FUN14, Protein FUN14 in Saccharomyces cerevisiae [P18411]

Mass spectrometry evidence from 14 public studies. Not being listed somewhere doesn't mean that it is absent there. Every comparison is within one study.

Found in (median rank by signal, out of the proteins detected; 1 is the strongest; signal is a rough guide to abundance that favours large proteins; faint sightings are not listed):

cultured cells	rank 2100 of 4000 (8 studies, middle half 2000 to 2200)

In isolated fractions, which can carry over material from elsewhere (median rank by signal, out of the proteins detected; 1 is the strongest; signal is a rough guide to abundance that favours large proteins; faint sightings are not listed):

cultured cells, mitochondria	rank 740 of 2700 (2 studies, 370 to 1100)

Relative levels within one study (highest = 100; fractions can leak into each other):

fractions of cultured cells: 3,000 g pellet 100, 1,000 g pellet 64, 6,000 g pellet 25

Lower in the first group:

ups1Δ vs wild type, in Saccharomyces cerevisiae cells grown in synthetic complete glucose medium: 2.6-fold (n=4)
Hsf1 depletion with Msn2/Msn4 deletion vs control strain, at 42 °C for 30 min, in Saccharomyces cerevisiae anchor-away strain cells: 1.8-fold (n=3)

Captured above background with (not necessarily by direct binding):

GFP-Mrp17 pull-down vs GFP alone, in anti-GFP pull-downs from Saccharomyces cerevisiae cells expressing GFP, induced with galactose for 5 h: quantified only in GFP-Mrp17 (n=4)
Phb2-FLAG pull-down vs untagged wild-type control, LDS elution, in anti-FLAG pull-downs from lysed mitochondria of Saccharomyces cerevisiae: 3.3-fold (n=3)